**Small molecules in serum of healthy human adults (targeted LC-MS/MS, negative ion mode)**

Blood was drawn from healthy adults who served as controls in a study comparing acute hepatitis and chronic hepatitis B. Small molecules were extracted by acetonitrile protein precipitation and measured with a targeted triple-quadrupole LC-MS/MS panel in negative ionization mode, which suits acids, sugars and conjugated bile acids.

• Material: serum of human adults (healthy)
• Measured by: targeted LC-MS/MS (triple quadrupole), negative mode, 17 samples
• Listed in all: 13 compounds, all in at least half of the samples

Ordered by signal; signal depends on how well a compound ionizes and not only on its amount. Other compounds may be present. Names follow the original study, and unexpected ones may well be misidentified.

1. Lactic acid
2. Glucose
3. Oxalic acid
4. Fructose
5. Docosahexaenoic acid
6. Phenyllactic acid
7. Citric acid
8. Isocitric acid
9. Glycocholic acid
10. Glycochenodeoxycholic acid
11. Azelaic acid
12. Taurodeoxycholic acid
13. Taurochenodeoxycholic acid

Lactic acid gives by far the strongest signal, followed by glucose, oxalic acid, fructose and docosahexaenoic acid. Glycine- and taurine-conjugated primary and secondary bile acids are also detected, with the glycine conjugates stronger than the taurine conjugates, as is typical of human blood. Signal depends on each compound's ionization efficiency, so ranks between different compounds are only a rough guide to relative amounts.